Title: Zea mays PIP2-2 Aquaporin PIP2-2

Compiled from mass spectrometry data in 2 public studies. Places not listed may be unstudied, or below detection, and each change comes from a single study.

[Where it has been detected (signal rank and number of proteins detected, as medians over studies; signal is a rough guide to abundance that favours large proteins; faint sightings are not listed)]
- root [no. 76 of 1000 (2 studies, 18 to 130)]
- leaf [no. 170 of 1500 (1 study)]

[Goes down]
- low nitrogen (10% N) vs high nitrogen (100% N), in leaves of popcorn inbred line P2 (high nitrogen use efficiency) at V6 stage: quantified only in P2 high N (n=3)
- PEG osmotic stress vs control in tolerant line, in leaves of popcorn maize seedlings of the osmotic-tolerant inbred line 1824-2: 2.2x (n=3)
- PEG osmotic stress vs control in sensitive line, in leaves of popcorn maize seedlings of the osmotic-sensitive inbred line 1877-3: 2.6x (n=3)